Title: Polar metabolites in tumor interstitial fluid versus plasma in mice with pancreatic ductal adenocarcinoma

Interstitial fluid from mouse pancreatic ductal adenocarcinomas growing in the pancreas is compared with plasma drawn by cardiac puncture from tumor-bearing mice. Differences show how the nutrient supply inside tumors departs from circulation. Absolute concentrations were measured by HILIC LC-MS in positive ion mode.

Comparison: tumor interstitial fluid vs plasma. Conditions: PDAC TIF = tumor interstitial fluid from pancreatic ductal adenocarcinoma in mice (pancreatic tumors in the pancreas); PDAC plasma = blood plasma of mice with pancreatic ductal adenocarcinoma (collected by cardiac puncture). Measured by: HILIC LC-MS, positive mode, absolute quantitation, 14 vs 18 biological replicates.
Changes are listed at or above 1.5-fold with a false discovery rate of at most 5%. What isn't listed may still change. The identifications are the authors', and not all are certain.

Of 63 compounds tested, 23 were higher and 7 lower in “PDAC TIF” than in “PDAC plasma”.

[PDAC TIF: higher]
CDP-choline: 71-fold, 14/14 agree; UMP: 23-fold, 14/14 agree; CMP: 19-fold, 14/14 agree; Riboflavin: 18-fold, 13/14 agree; Phosphocholine: 18-fold, 14/14 agree; Picolinic acid: 18-fold, 8/8 agree; Glycerophosphocholine: 12-fold, 14/14 agree; Inosine: 10-fold, 14/14 agree; Phosphocreatine: 9.9-fold, 14/14 agree; Hypotaurine: 7.7-fold, 14/14 agree.
Hypoxanthine: 7.5-fold, 13/14 agree; Serine: 6.3-fold, 14/14 agree; Glycine: 6.3-fold, 14/14 agree; Guanidoacetic acid: 6.2-fold, 12/13 agree; Glutathione disulfide: 5.9-fold, 13/14 agree; Nicotinamide: 5.3-fold, 13/14 agree; Choline: 4.9-fold, 13/14 agree; Glycerol 3-phosphate: 3.8-fold, 13/14 agree; Cystathionine: 3.3-fold, 13/14 agree; Cytidine: 2.9-fold, 13/14 agree.
GABA: 2.5-fold, 14/14 agree; Betaine: 1.8-fold, 13/14 agree; Proline: 1.5-fold, 11/14 agree.

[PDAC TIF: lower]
Arginine: 73-fold, 14/14 agree; gamma-Glutamylalanine: 8.4-fold, 7/7 agree; Kynurenine: 4.9-fold, 13/14 agree; Sarcosine: 3.1-fold, 13/14 agree; Tryptophan: 2.7-fold, 13/14 agree; Cystine: 2.6-fold, 13/14 agree; Pantothenic acid: 1.6-fold, 11/14 agree.

Among the largest gains in the fluid are intracellular metabolites: CDP-choline, UMP, CMP, phosphocholine and glycerophosphocholine. These may partly reflect release from dying or damaged cells. Arginine is drastically lower in the tumor fluid, and tryptophan, kynurenine and cystine are also reduced, consistent with local consumption.